Title: AAA family ATPase, putative (PF3D7_0803500), Plasmodium falciparum [Q8IAN5]

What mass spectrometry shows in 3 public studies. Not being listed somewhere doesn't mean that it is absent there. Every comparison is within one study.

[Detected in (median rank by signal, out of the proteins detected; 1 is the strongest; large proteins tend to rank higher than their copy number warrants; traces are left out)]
cultured cells (Plasmodium falciparum with Homo sapiens)	no. 1700 of 2600 (1 study)
cultured cells	no. 2200 of 3800 (2 studies, 1500 to 2800)
gametocytes	no. 2300 of 4300 (1 study)